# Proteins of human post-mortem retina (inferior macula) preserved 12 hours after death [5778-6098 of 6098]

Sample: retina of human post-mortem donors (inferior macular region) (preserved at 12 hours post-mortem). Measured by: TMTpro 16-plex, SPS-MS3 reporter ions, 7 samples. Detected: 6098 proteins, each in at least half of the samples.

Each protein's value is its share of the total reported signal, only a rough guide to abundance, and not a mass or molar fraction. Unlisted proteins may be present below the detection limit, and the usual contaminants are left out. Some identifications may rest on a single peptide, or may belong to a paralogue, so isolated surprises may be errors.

| gene | accession | amount (ppm) | seen in |
| --- | --- | --- | --- |
| ZFYVE19 | Q96K21 | 1.4 | 7/7 |
| NT5DC2 | Q9H857 | 1.4 | 7/7 |
| DDA1 | Q9BW61 | 1.4 | 7/7 |
| PSME4 | Q14997 | 1.4 | 7/7 |
| GALK2 | Q01415 | 1.4 | 7/7 |
| FASTKD1 | Q53R41 | 1.4 | 7/7 |
| HEG1 | Q9ULI3 | 1.4 | 7/7 |
| DNTTIP2 | Q5QJE6 | 1.4 | 7/7 |
| NCOR2 | Q9Y618 | 1.4 | 7/7 |
| ERCC2 | P18074 | 1.4 | 7/7 |
| H2AC6 | Q93077 | 1.4 | 7/7 |
| PDGFRB | P09619 | 1.3 | 7/7 |
| CTSL | P07711 | 1.3 | 7/7 |
| PIAS4 | Q8N2W9 | 1.3 | 7/7 |
| IGHV1-69D | A0A0B4J2H0 | 1.3 | 7/7 |
| XPR1 | Q9UBH6 | 1.3 | 7/7 |
| SEMA4C | Q9C0C4 | 1.3 | 7/7 |
| BRSK1 | Q8TDC3 | 1.3 | 7/7 |
| CABLES2 | Q9BTV7 | 1.3 | 7/7 |
| CBFB | Q13951 | 1.3 | 7/7 |
| C1R | P00736 | 1.3 | 7/7 |
| CDH12 | P55289 | 1.3 | 7/7 |
| BACH1 | O14867 | 1.3 | 7/7 |
| EEF1AKMT1 | Q8WVE0 | 1.3 | 7/7 |
| GDPD2 | Q9HCC8 | 1.3 | 7/7 |
| SAA1 | P0DJI8 | 1.3 | 7/7 |
| FNBP4 | Q8N3X1 | 1.3 | 7/7 |
| IFT52 | Q9Y366 | 1.3 | 7/7 |
| STMN2 | Q93045 | 1.3 | 7/7 |
| RAB31 | Q13636 | 1.3 | 7/7 |
| P4HTM | Q9NXG6 | 1.3 | 7/7 |
| LSG1 | Q9H089 | 1.3 | 7/7 |
| SUSD2 | Q9UGT4 | 1.3 | 7/7 |
| CLVS1 | Q8IUQ0 | 1.3 | 7/7 |
| UBE2D1 | P51668 | 1.3 | 7/7 |
| KAT6A | Q92794 | 1.3 | 7/7 |
| PCNT | O95613 | 1.3 | 7/7 |
| SLU7 | O95391 | 1.3 | 7/7 |
| SMARCAL1 | Q9NZC9 | 1.3 | 7/7 |
| PPFIA4 | O75335 | 1.3 | 7/7 |
| PECR | Q9BY49 | 1.3 | 7/7 |
| LARP4B | Q92615 | 1.2 | 7/7 |
| ENTPD3 | O75355 | 1.2 | 7/7 |
| DAXX | Q9UER7 | 1.2 | 7/7 |
| FCHSD2 | O94868 | 1.2 | 7/7 |
| EFNB1 | P98172 | 1.2 | 7/7 |
| ABCA2 | Q9BZC7 | 1.2 | 7/7 |
| UBN1 | Q9NPG3 | 1.2 | 7/7 |
| NPR2 | P20594 | 1.2 | 7/7 |
| RAB9B | Q9NP90 | 1.2 | 7/7 |
| SCN2B | O60939 | 1.2 | 7/7 |
| NISCH | Q9Y2I1 | 1.2 | 7/7 |
| ARFRP1 | Q13795 | 1.2 | 7/7 |
| TDP2 | O95551 | 1.2 | 7/7 |
| ABCB10 | Q9NRK6 | 1.2 | 7/7 |
| KCNIP2 | Q9NS61 | 1.2 | 7/7 |
| MINPP1 | Q9UNW1 | 1.2 | 7/7 |
| PRKCD | Q05655 | 1.2 | 7/7 |
| CDH23 | Q9H251 | 1.2 | 7/7 |
| MED17 | Q9NVC6 | 1.2 | 7/7 |
| BOD1L1 | Q8NFC6 | 1.2 | 7/7 |
| PAPSS2 | O95340 | 1.2 | 7/7 |
| MAU2 | Q9Y6X3 | 1.2 | 7/7 |
| MGRN1 | O60291 | 1.2 | 7/7 |
| USP46 | P62068 | 1.2 | 7/7 |
| ISY1 | Q9ULR0 | 1.1 | 7/7 |
| POLD3 | Q15054 | 1.1 | 7/7 |
| YAP1 | P46937 | 1.1 | 7/7 |
| UBE2S | Q16763 | 1.1 | 7/7 |
| NVL | O15381 | 1.1 | 7/7 |
| NEK4 | P51957 | 1.1 | 7/7 |
| NMT2 | O60551 | 1.1 | 7/7 |
| ECE1 | P42892 | 1.1 | 7/7 |
| HAPLN1 | P10915 | 1.1 | 7/7 |
| POLD2 | P49005 | 1.1 | 7/7 |
| AKTIP | Q9H8T0 | 1.1 | 7/7 |
| ANKRD28 | O15084 | 1.1 | 7/7 |
| SMC6 | Q96SB8 | 1.1 | 7/7 |
| MRPL3 | P09001 | 1.1 | 7/7 |
| DUS3L | Q96G46 | 1.1 | 7/7 |
| RB1 | P06400 | 1.1 | 7/7 |
| CFAP418 | Q96NL8 | 1.1 | 7/7 |
| PTPRG | P23470 | 1.1 | 7/7 |
| CPLX2 | Q6PUV4 | 1.1 | 7/7 |
| DCP1B | Q8IZD4 | 1.1 | 7/7 |
| OXSM | Q9NWU1 | 1.1 | 7/7 |
| STX2 | P32856 | 1.1 | 7/7 |
| KCMF1 | Q9P0J7 | 1.1 | 7/7 |
| DCN | P07585 | 1.1 | 7/7 |
| CHKA | P35790 | 1.1 | 7/7 |
| DOP1A | Q5JWR5 | 1.1 | 7/7 |
| COLGALT1 | Q8NBJ5 | 1.1 | 7/7 |
| SZT2 | Q5T011 | 1.1 | 7/7 |
| CYTH2 | Q99418 | 1.1 | 7/7 |
| PGLYRP2 | Q96PD5 | 1.1 | 7/7 |
| PALD1 | Q9ULE6 | 1.1 | 7/7 |
| LRIF1 | Q5T3J3 | 1.1 | 7/7 |
| THSD7A | Q9UPZ6 | 1.1 | 7/7 |
| LRRC4B | Q9NT99 | 1.1 | 7/7 |
| CDK16 | Q00536 | 1.1 | 7/7 |
| MAN1B1 | Q9UKM7 | 1 | 7/7 |
| SNRNP27 | Q8WVK2 | 1 | 7/7 |
| CYP7B1 | O75881 | 1 | 7/7 |
| COQ10B | Q9H8M1 | 1 | 7/7 |
| IFI16 | Q16666 | 1 | 7/7 |
| SP2 | Q02086 | 1 | 7/7 |
| DCAF17 | Q5H9S7 | 1 | 7/7 |
| MEF2C | Q06413 | 1 | 7/7 |
| TM2D1 | Q9BX74 | 1 | 7/7 |
| CDK5RAP1 | Q96SZ6 | 1 | 7/7 |
| IGKJ1 | A0A0A0MT89 | 1 | 7/7 |
| SLC25A35 | Q3KQZ1 | 1 | 7/7 |
| HOOK2 | Q96ED9 | 1 | 7/7 |
| EHMT2 | Q96KQ7 | 0.99 | 7/7 |
| DDR2 | Q16832 | 0.99 | 7/7 |
| CASD1 | Q96PB1 | 0.99 | 7/7 |
| FLNC | Q14315 | 0.99 | 7/7 |
| PHLPP1 | O60346 | 0.98 | 7/7 |
| BLK | P51451 | 0.97 | 7/7 |
| SLC16A7 | O60669 | 0.97 | 7/7 |
| ADGRL2 | O95490 | 0.97 | 7/7 |
| SYT3 | Q9BQG1 | 0.97 | 7/7 |
| CLIP4 | Q8N3C7 | 0.97 | 7/7 |
| MYO9A | B2RTY4 | 0.96 | 7/7 |
| FOXJ3 | Q9UPW0 | 0.96 | 7/7 |
| LRFN1 | Q9P244 | 0.96 | 7/7 |
| KDM4A | O75164 | 0.96 | 7/7 |
| STK35 | Q8TDR2 | 0.95 | 7/7 |
| ITIH3 | Q06033 | 0.95 | 7/7 |
| GOLGA7 | Q7Z5G4 | 0.94 | 7/7 |
| RRAGB | Q5VZM2 | 0.94 | 7/7 |
| VAV2 | P52735 | 0.94 | 7/7 |
| PDE2A | O00408 | 0.94 | 7/7 |
| PIH1D1 | Q9NWS0 | 0.93 | 7/7 |
| TSPAN8 | P19075 | 0.93 | 7/7 |
| SLAIN1 | Q8ND83 | 0.92 | 7/7 |
| ABCA3 | Q99758 | 0.92 | 7/7 |
| SHANK1 | Q9Y566 | 0.89 | 7/7 |
| DPF1 | Q92782 | 0.89 | 7/7 |
| CARMIL1 | Q5VZK9 | 0.89 | 7/7 |
| MED12 | Q93074 | 0.88 | 7/7 |
| GEMIN2 | O14893 | 0.88 | 7/7 |
| TUT1 | Q9H6E5 | 0.88 | 7/7 |
| KATNA1 | O75449 | 0.88 | 7/7 |
| PCDHGC3 | Q9UN70 | 0.88 | 7/7 |
| ZNF358 | Q9NW07 | 0.87 | 7/7 |
| SV2C | Q496J9 | 0.87 | 7/7 |
| SYBU | Q9NX95 | 0.87 | 7/7 |
| RFXANK | O14593 | 0.86 | 7/7 |
| SETX | Q7Z333 | 0.86 | 7/7 |
| SEC61A2 | Q9H9S3 | 0.86 | 7/7 |
| IGKV2D-30 | A0A075B6S6 | 0.85 | 7/7 |
| RAD1 | O60671 | 0.85 | 7/7 |
| CHD6 | Q8TD26 | 0.85 | 7/7 |
| NDUFAF5 | Q5TEU4 | 0.85 | 7/7 |
| NOL10 | Q9BSC4 | 0.85 | 7/7 |
| LRRC14 | Q15048 | 0.84 | 7/7 |
| RAPGEF4 | Q8WZA2 | 0.84 | 7/7 |
| FUT11 | Q495W5 | 0.83 | 7/7 |
| EPHA5 | P54756 | 0.83 | 7/7 |
| ARRDC1 | Q8N5I2 | 0.83 | 7/7 |
| IGHV4-4 | A0A075B6R2 | 0.83 | 7/7 |
| PCDHA6 | Q9UN73 | 0.82 | 7/7 |
| PPP1R12B | O60237 | 0.82 | 7/7 |
| NMI | Q13287 | 0.8 | 7/7 |
| PARN | O95453 | 0.79 | 7/7 |
| STING1 | Q86WV6 | 0.79 | 7/7 |
| GRM7 | Q14831 | 0.79 | 7/7 |
| MAST1 | Q9Y2H9 | 0.79 | 7/7 |
| ANKRD24 | Q8TF21 | 0.79 | 7/7 |
| DDX54 | Q8TDD1 | 0.79 | 7/7 |
| INPP5F | Q9Y2H2 | 0.79 | 7/7 |
| PIP5K1B | O14986 | 0.77 | 7/7 |
| RNF157 | Q96PX1 | 0.77 | 7/7 |
| ENTPD2 | Q9Y5L3 | 0.76 | 7/7 |
| PBX3 | P40426 | 0.76 | 7/7 |
| TBC1D7 | Q9P0N9 | 0.76 | 7/7 |
| HECW1 | Q76N89 | 0.76 | 7/7 |
| SNX16 | P57768 | 0.76 | 7/7 |
| ALDH3A1 | P30838 | 0.75 | 7/7 |
| MRPL13 | Q9BYD1 | 0.75 | 7/7 |
| NSMCE1 | Q8WV22 | 0.73 | 7/7 |
| METTL9 | Q9H1A3 | 0.73 | 7/7 |
| MTO1 | Q9Y2Z2 | 0.73 | 7/7 |
| MCL1 | Q07820 | 0.73 | 7/7 |
| PRKCQ | Q04759 | 0.72 | 7/7 |
| HLA-DQA2 | P01906 | 0.72 | 7/7 |
| BIRC2 | Q13490 | 0.71 | 7/7 |
| SIPA1L1 | O43166 | 0.7 | 7/7 |
| RCC1L | Q96I51 | 0.7 | 7/7 |
| NAA16 | Q6N069 | 0.69 | 7/7 |
| SH3PXD2B | A1X283 | 0.69 | 7/7 |
| FBXL2 | Q9UKC9 | 0.69 | 7/7 |
| IL18 | Q14116 | 0.69 | 7/7 |
| RUFY1 | Q96T51 | 0.69 | 7/7 |
| CACNG2 | Q9Y698 | 0.68 | 7/7 |
| DUS1L | Q6P1R4 | 0.68 | 7/7 |
| BLTP3B | A0JNW5 | 0.68 | 7/7 |
| IPO8 | O15397 | 0.67 | 7/7 |
| KAT5 | Q92993 | 0.67 | 7/7 |
| C1GALT1C1 | Q96EU7 | 0.67 | 7/7 |
| GTF2A1 | P52655 | 0.67 | 7/7 |
| DVL3 | Q92997 | 0.66 | 7/7 |
| ARHGAP18 | Q8N392 | 0.65 | 7/7 |
| NEDD4 | P46934 | 0.65 | 7/7 |
| TUBG2 | Q9NRH3 | 0.65 | 7/7 |
| LARP1B | Q659C4 | 0.65 | 7/7 |
| THEMIS2 | Q5TEJ8 | 0.64 | 7/7 |
| CHD8 | Q9HCK8 | 0.64 | 7/7 |
| ARHGEF4 | Q9NR80 | 0.64 | 7/7 |
| C1orf198 | Q9H425 | 0.64 | 7/7 |
| KIF13B | Q9NQT8 | 0.64 | 7/7 |
| MAPK8 | P45983 | 0.63 | 7/7 |
| GIGYF1 | O75420 | 0.62 | 7/7 |
| CRY2 | Q49AN0 | 0.62 | 7/7 |
| TBC1D8 | O95759 | 0.62 | 7/7 |
| LAMB1 | P07942 | 0.62 | 7/7 |
| TYW3 | Q6IPR3 | 0.61 | 7/7 |
| SERPINB13 | Q9UIV8 | 0.61 | 7/7 |
| DGCR8 | Q8WYQ5 | 0.61 | 7/7 |
| FRMD3 | A2A2Y4 | 0.6 | 7/7 |
| TOR2A | Q5JU69 | 0.59 | 7/7 |
| RGS6 | P49758 | 0.58 | 7/7 |
| MNAT1 | P51948 | 0.57 | 7/7 |
| RAB3IL1 | Q8TBN0 | 0.57 | 7/7 |
| CTSF | Q9UBX1 | 0.57 | 7/7 |
| TLE3 | Q04726 | 0.57 | 7/7 |
| KIF3C | O14782 | 0.56 | 7/7 |
| CMTM4 | Q8IZR5 | 0.55 | 7/7 |
| LANCL3 | Q6ZV70 | 0.55 | 7/7 |
| SLC12A4 | Q9UP95 | 0.54 | 7/7 |
| TARBP2 | Q15633 | 0.54 | 7/7 |
| MED25 | Q71SY5 | 0.53 | 7/7 |
| BMPR2 | Q13873 | 0.52 | 7/7 |
| MYL2 | P10916 | 0.51 | 7/7 |
| YAF2 | Q8IY57 | 0.5 | 7/7 |
| GPR107 | Q5VW38 | 0.5 | 7/7 |
| DYNC2I2 | Q96EX3 | 0.49 | 7/7 |
| CSAD | Q9Y600 | 0.49 | 7/7 |
| RNF126 | Q9BV68 | 0.48 | 7/7 |
| PCYT1B | Q9Y5K3 | 0.48 | 7/7 |
| FAM174A | Q8TBP5 | 0.48 | 7/7 |
| PRKD1 | Q15139 | 0.48 | 7/7 |
| RBM28 | Q9NW13 | 0.47 | 7/7 |
| FAM50B | Q9Y247 | 0.47 | 7/7 |
| PTPN6 | P29350 | 0.46 | 7/7 |
| RNF31 | Q96EP0 | 0.46 | 7/7 |
| NDOR1 | Q9UHB4 | 0.46 | 7/7 |
| PUS7 | Q96PZ0 | 0.46 | 7/7 |
| USP12 | O75317 | 0.45 | 7/7 |
| IGKV1-27 | A0A075B6S5 | 0.45 | 7/7 |
| NLK | Q9UBE8 | 0.45 | 7/7 |
| CDK12 | Q9NYV4 | 0.45 | 7/7 |
| PAK4 | O96013 | 0.44 | 7/7 |
| MICU1 | Q9BPX6 | 0.43 | 7/7 |
| CRTC1 | Q6UUV9 | 0.42 | 7/7 |
| IGHV3-53 | P01767 | 0.41 | 7/7 |
| MKLN1 | Q9UL63 | 0.41 | 7/7 |
| LRRC8C | Q8TDW0 | 0.4 | 7/7 |
| MAP2K3 | P46734 | 0.4 | 7/7 |
| ELFN2 | Q5R3F8 | 0.39 | 7/7 |
| NAALAD2 | Q9Y3Q0 | 0.39 | 7/7 |
| NAA80 | Q93015 | 0.38 | 7/7 |
| PNMA6A | P0CW24 | 0.38 | 7/7 |
| ARNT | P27540 | 0.38 | 7/7 |
| RAF1 | P04049 | 0.38 | 7/7 |
| MELTF | P08582 | 0.38 | 7/7 |
| CORO6 | Q6QEF8 | 0.37 | 7/7 |
| ACE | P12821 | 0.36 | 7/7 |
| ZNF24 | P17028 | 0.36 | 7/7 |
| KDM4C | Q9H3R0 | 0.36 | 7/7 |
| ARHGAP39 | Q9C0H5 | 0.35 | 7/7 |
| TNFAIP2 | Q03169 | 0.35 | 7/7 |
| R3HDM1 | Q15032 | 0.35 | 7/7 |
| FOXO3 | O43524 | 0.34 | 7/7 |
| UNC13B | O14795 | 0.34 | 7/7 |
| LAMA1 | P25391 | 0.33 | 7/7 |
| IQSEC2 | Q5JU85 | 0.33 | 7/7 |
| SLITRK2 | Q9H156 | 0.32 | 7/7 |
| STX10 | O60499 | 0.32 | 7/7 |
| STK25 | O00506 | 0.32 | 7/7 |
| CHML | P26374 | 0.31 | 7/7 |
| THUMPD3 | Q9BV44 | 0.31 | 7/7 |
| TTC3 | P53804 | 0.31 | 7/7 |
| RXRG | P48443 | 0.29 | 7/7 |
| PHYHIP | Q92561 | 0.29 | 7/7 |
| UNC80 | Q8N2C7 | 0.29 | 7/7 |
| TRIM27 | P14373 | 0.28 | 7/7 |
| MYO1D | O94832 | 0.28 | 7/7 |
| IGKV2-28 | A0A075B6P5 | 0.27 | 7/7 |
| SLC25A15 | Q9Y619 | 0.26 | 7/7 |
| KALRN | O60229 | 0.25 | 7/7 |
| WNK3 | Q9BYP7 | 0.25 | 7/7 |
| GBP2 | P32456 | 0.25 | 7/7 |
| SERPINA7 | P05543 | 0.24 | 7/7 |
| WRAP53 | Q9BUR4 | 0.24 | 7/7 |
| TBC1D22B | Q9NU19 | 0.23 | 7/7 |
| PARP14 | Q460N5 | 0.22 | 7/7 |
| SEZ6 | Q53EL9 | 0.21 | 7/7 |
| DCUN1D2 | Q6PH85 | 0.21 | 7/7 |
| KIAA0232 | Q92628 | 0.2 | 7/7 |
| DERL2 | Q9GZP9 | 0.2 | 6/7 |
| CPA4 | Q9UI42 | 0.2 | 7/7 |
| GMEB2 | Q9UKD1 | 0.19 | 7/7 |
| CWF19L2 | Q2TBE0 | 0.18 | 6/7 |
| MMP14 | P50281 | 0.18 | 7/7 |
| MAPK8IP1 | Q9UQF2 | 0.17 | 6/7 |
| TCEA2 | Q15560 | 0.17 | 6/7 |
| P3H2 | Q8IVL5 | 0.17 | 7/7 |
| DENND5A | Q6IQ26 | 0.16 | 7/7 |
| PLXNC1 | O60486 | 0.16 | 7/7 |
| DOC2B | Q14184 | 0.16 | 6/7 |
| ACOT4 | Q8N9L9 | 0.15 | 7/7 |
| NECAB1 | Q8N987 | 0.15 | 7/7 |
| CDH8 | P55286 | 0.14 | 6/7 |
| FAT3 | Q8TDW7 | 0.14 | 5/7 |
| EML6 | Q6ZMW3 | 0.11 | 5/7 |
| IGKV1-39 | P01597 | 0.1 | 4/7 |
| MAD2L1BP | Q15013 | 0.097 | 4/7 |
| HELQ | Q8TDG4 | 0.096 | 5/7 |
| KIF1C | O43896 | 0.07 | 4/7 |